## Gallus gallus SCAF4 (SR-related CTD associated factor 4) [A0A1D5PEA6]

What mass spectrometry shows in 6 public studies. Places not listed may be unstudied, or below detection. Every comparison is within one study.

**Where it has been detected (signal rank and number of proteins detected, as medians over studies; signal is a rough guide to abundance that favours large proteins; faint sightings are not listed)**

* bursa of Fabricius (Gallus gallus with Reticuloendotheliosis virus); #1500 of 5600 (1 study)
* DT40 cells; #1800 of 5100 (2 studies, 1700 to 1900)
* midbrain; #2700 of 5800 (1 study)
* brain; #3200 of 6300 (1 study)

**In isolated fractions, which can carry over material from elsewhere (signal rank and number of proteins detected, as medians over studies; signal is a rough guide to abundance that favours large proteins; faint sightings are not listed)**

* DT40 cells, chromatin; #680 of 4200 (1 study)

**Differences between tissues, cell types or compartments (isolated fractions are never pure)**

* migrasomes (collagen) vs cell body, in Gallus gallus embryo cells: 2.8x lower (n=3)
* migrasomes (trypsin) vs cell body, in Gallus gallus embryo cells: 3x lower (n=2)